**POMT1 (Protein O-mannosyl-transferase 1) in Homo sapiens**

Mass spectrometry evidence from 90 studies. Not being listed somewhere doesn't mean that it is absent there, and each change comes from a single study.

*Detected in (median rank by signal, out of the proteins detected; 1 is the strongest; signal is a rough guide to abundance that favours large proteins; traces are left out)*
* skin fibroblasts; rank 1900 of 7300 (2 studies, 1800 to 2000)
* induced neurons; rank 2100 of 8100 (2 studies, 1800 to 2400)
* D283 Med cells; rank 3100 of 9600 (1 study)
* proximal tubular epithelial cells; rank 2600 of 6400 (1 study)
* LGG275 astrocytoma cells; rank 2500 of 5300 (1 study)
* OVCAR-3 cells; rank 3500 of 7300 (1 study)
* iPSC-derived cardioids; rank 2800 of 4600 (1 study)
* PNT1A cells; rank 3200 of 5300 (1 study)
* hepatic stellate cells; rank 3700 of 6400 (1 study)
* kidney tubular epithelial cells; rank 4500 of 9200 (1 study)
* cortical organoids; rank 3400 of 4800 (1 study)
* iPSC-derived astrocytes (Homo sapiens with JC polyomavirus); rank 4300 of 7600 (1 study)
* OV231 cells; rank 4300 of 7200 (1 study)
* medulloblastoma tumor; rank 4600 of 8300 (1 study)
* retinal pigment epithelium; rank 4300 of 7100 (1 study)
* MCF7 cells; rank 4500 of 7800 (7 studies, 2600 to 5400)
* adrenal gland; rank 4100 of 6300 (1 study)
* ARPE-19 cells; rank 4700 of 8300 (1 study)
* medulloblastoma; rank 4600 of 7700 (2 studies)
* cerebral organoids; rank 4600 of 7300 (2 studies, 3900 to 5200)
* MCF10A cells; rank 4300 of 6300 (1 study)
* PEO1 cells; rank 4300 of 6300 (1 study)
* brain; rank 4400 of 6300 (1 study)
* valve interstitial cells; rank 4900 of 7600 (1 study)
* MCF7 and T47D cells; rank 4800 of 7400 (1 study)
* SH-SY5Y cells; rank 5300 of 8700 (5 studies, 4700 to 6500)
* iPSC-derived neural cells; rank 5200 of 8300 (1 study)
* BE(2)-C cells; rank 5000 of 7400 (1 study)
* OV81.2 cells; rank 4900 of 7200 (1 study)
* iPSC-derived neurons; rank 5100 of 7600 (2 studies, 4500 to 5700)
* A549 cells; rank 5400 of 8600 (2 studies, 5200 to 5600)
* HEK293 cells; rank 5200 of 7700 (5 studies, 3200 to 5800)
* BT-549 cells; rank 5100 of 7500 (1 study)
* HEK293T cells; rank 6000 of 9600 (3 studies, 5400 to 6600)
* Huh7 cells; rank 6400 of 11000 (1 study)
* induced pluripotent stem cells; rank 5500 of 7900 (1 study)
* iPSC-derived cardiomyocytes; rank 6500 of 11000 (1 study)
* NCI-H660 cells; rank 6100 of 9500 (1 study)
* endothelial colony forming cells; rank 5800 of 8300 (1 study)
* iPSC-derived dopaminergic neurons; rank 6000 of 8800 (1 study)
* MDA-MB-468 cells; rank 7000 of 11000 (1 study)
* SK-MEL-28 cells; rank 7200 of 11000 (1 study)

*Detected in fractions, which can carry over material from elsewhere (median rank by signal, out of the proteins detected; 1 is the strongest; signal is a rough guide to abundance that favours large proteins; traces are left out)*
* HEK293T cells, REEP5-positive ER membrane vesicles; rank 830 of 3700 (1 study)
* retinal pigment epithelium, mitochondria-enriched fraction; rank 1200 of 4100 (1 study)

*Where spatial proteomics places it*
* endoplasmic reticulum; Flp-In 293 cells, iNeurons, A549 cells
* mitochondrion; SGBS adipocytes

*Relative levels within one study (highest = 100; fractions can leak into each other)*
* central nervous system cancer cell lines 100, lung cancer cell lines 72, upper aerodigestive tract cancer cell lines 69, breast cancer cell lines 68, down to endometrium cancer cell lines 47
* MCF7 cells 100, BT-549 cells 79, SK-BR-3 cells 70, HCC1187 cells 66, down to HCC1954 cells 53
* MCF7 cells 100, MDA-MB-157 cells 72, HCC1143 cells 66, T47D cells 66, down to BT-20 cells 43
* COG-LL-332h cells 100, Kasumi-10 cells 88, MOLT-17 cells 88, NALM-16 cells 85, down to SEM cells 19
* MCF7 cells 100, NCI-H2030 cells 33, SK-MEL-2 cells 25, NCI-H1975 cells 25, down to K562 cells 10
* fractions of HEK293T cells: REEP5-positive ER membrane vesicles 100, microsomes 14, whole 6

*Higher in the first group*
* human acute myeloid leukaemia cells | TGS1 knockdown vs control shRNA | 2.1x (n=3)
* human ASC/TERT1 adipose-derived mesenchymal stem cells carrying an empty vector | osteogenic induction for 14 days vs growth medium (day 0), mock control cells | quantified only in mock day 14 (n=3)
* human neural stem cells differentiated in culture for 14 days vs human neural stem cells in culture | 14 days of differentiation (PBS) vs undifferentiated | 1.5x (n=3)
* FACS-sorted erythroid cells from in vitro differentiation of human CD34+ hematopoietic stem and progenitor cells | polychromatophilic stage vs late basophilic stage | 1.7x (n=4)
* human GSC456 glioblastoma stem cells | YRDC knockdown vs control knockdown, both in high threonine medium | 1.4x (n=4)
* human HEK293 cells | ATP5F1B knockout vs wild type | 1.5x (n=3)
* human HEK293T cells | chronic heat stress 39 °C for 4 days vs 37 °C, Hsp90β knockout | 1.5x (n=3)
* human hiPSC-derived Ngn2-induced neurons vs human hiPSCs | Ngn2-induced neurons (18 days) vs hiPSCs | 50x (n=2)
* H9 human embryonic stem cells differentiating into induced neurons by NGN2 induction | day 1 vs day 0 of neuronal differentiation | 1.5x (n=2)
* H9 human embryonic stem cells differentiating into induced neurons by NGN2 induction | day 2 vs day 0 of neuronal differentiation | 2.1x (n=2)
* H9 human embryonic stem cells differentiating into induced neurons by NGN2 induction | day 4 vs day 0 of neuronal differentiation | 2.4x (n=2)
* H9 human embryonic stem cells differentiating into induced neurons by NGN2 induction | day 6 vs day 0 of neuronal differentiation | 3.1x (n=2); this study has 3 more such comparisons
* human iPSC-derived cells carrying doxycycline-inducible NGN2, cultured feeder-free | day 7 of neuronal induction vs undifferentiated iPSCs | 4.2x (n=3)
* human iPSC-derived cells carrying doxycycline-inducible NGN2, cultured feeder-free | day 14 of neuronal induction vs undifferentiated iPSCs | 5.1x (n=3)
* human KOLF2.1J iPSCs differentiated into neurons in culture | day 3 of neuronal differentiation vs undifferentiated iPSCs | quantified only in day 3 (n=5)
* human KOLF2.1J iPSCs differentiated into neurons in culture | day 7 of neuronal differentiation vs undifferentiated iPSCs | quantified only in day 7 (n=5)
* human KOLF2.1J iPSCs differentiated into neurons in culture | day 10 of neuronal differentiation vs undifferentiated iPSCs | quantified only in day 10 (n=5)
* human KOLF2.1J iPSCs differentiated into neurons in culture | day 14 of neuronal differentiation vs undifferentiated iPSCs | quantified only in day 14 (n=5); this study has 2 more such comparisons
* human PaTu-8902 pancreatic cancer cells | 5 uM brequinar (7 days) vs DMSO | 1.3x (n=3)
* human ReNcell neural stem cells differentiated into neurons | day 18 vs day 0 of neuronal induction, 2D culture | 1.3x (n=2)
* human SH-SY5Y neuroblastoma cells | differentiated vs undifferentiated, wild type | 3.3x (n=3)
* human UM-Chor1 chordoma cells expressing Cas9 | TBXT-inhibiting DARPin D4 vs control DARPin E3_5, both with non-targeting sgRNA | 1.6x (n=3)

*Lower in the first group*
* patient-derived GNS166 glioma stem cells cultured as adherent neural stem cell cultures | 5 µM FRB44 vs untreated | 2.6x (n=4)
* patient-derived GNS166 glioma stem cells cultured as adherent neural stem cell cultures | 5 µM FRB56 vs untreated | 2.8x (n=4)
* human induced pluripotent stem cells 201B7 vs human dermal fibroblasts HDF1388 in culture | iPSC 201B7 vs parental dermal fibroblasts | 2.3x (n=3)
* human MCF7 breast cancer cells | long-term estrogen-deprived (LTED) vs parental, both serum-starved and unstimulated | 2x (n=3)
* human MCF7 breast cancer cells | tamoxifen-resistant (TAMR) vs parental, both serum-starved and unstimulated | 1.6x (n=3)
* human MCF7 breast cancer cells | long-term estrogen-deprived (LTED) cells in their own estrogen-free medium vs parental cells in normal medium | 1.5x (n=3)
* human MCF7 breast cancer cells | long-term estrogen deprivation vs parental regular medium | 1.6x (n=3)
* human PSN1 pancreatic cancer cells | JNJ-64619178 plus indisulam (96 h) vs DMSO | 2.7x (n=8)
* in vitro differentiated human SGBS adipocytes | 10 µM TBBPA vs DMSO (4 days) | 2.8x (n=4)
* in vitro differentiated human SGBS adipocytes | 10 µM TCBPA vs DMSO (4 days) | 2.4x (n=4)
* in vitro differentiated human SGBS adipocytes | 10 µM TCBPA vs DMSO (8 days) | 4x (n=4)
* human SW620 colorectal adenocarcinoma cells vs human SW480 colorectal adenocarcinoma cells | SW620 vs SW480 cells | 1.8x (n=3)

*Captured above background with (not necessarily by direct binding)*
* anti-HA pull-downs from human A549 cells constitutively expressing HA-tagged proteins | HA-calnexin pull-down vs HA tag alone, mock-infected | quantified only in CNX mock (n=4)
* anti-FLAG pull-downs from human HaCaT keratinocytes expressing FLAG-tagged dengue virus envelope protein | E273T envelope pull-down vs control pull-down | quantified only in HaCaT E273T (n=3)
* Strep-Tactin pull-downs from human HEK293 Jump-In cells expressing Strep-HA tagged bait | SLC6A8 wild-type pull-down vs GFP alone | quantified only in SLC6A8 WT (n=2)
* streptavidin pull-downs of biotinylated proteins from human HEK293T cells transiently expressing APEX2 fusion proteins | GPER1-APEX2 proximity labelling vs APEX2-NES control | 4x (n=3)
* streptavidin pull-downs of biotinylated proteins from human HEK293T cells transiently expressing APEX2 fusion proteins | GPER1-APEX2 with estradiol vs APEX2-NES control | 4.4x (n=3)
* anti-myc pull-downs from human HEK293T cells | EMC1-myc (Bpa variants) pull-down vs empty vector control | quantified only in EMC1-myc Bpa (n=4)

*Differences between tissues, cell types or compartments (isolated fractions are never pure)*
* human HEK293T cells expressing cleavable epitope-tagged REEP5 | microsomes vs cell lysate | 2.3x higher (n=3)
* extracellular vesicles from human MDA-MB-231 breast cancer cells | MoVes vs small EVs | 13x higher (n=3)
* human neural stem cells | nucleus vs cytosol | 2x lower (n=4)